# Peptidase E (pepE), Streptomyces coelicolor

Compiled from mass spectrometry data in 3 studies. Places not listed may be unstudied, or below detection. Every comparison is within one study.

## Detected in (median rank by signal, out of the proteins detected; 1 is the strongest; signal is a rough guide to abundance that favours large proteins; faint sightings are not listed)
  cultured cells: #710 of 1900 (2 studies, 280 to 1100)

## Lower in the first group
  strain 8H1B vs wild type — Streptomyces coelicolor colonies grown on SFM agar — 1.5x (n=3)
  strain 9H1B vs wild type — Streptomyces coelicolor colonies grown on SFM agar — 1.7x (n=3)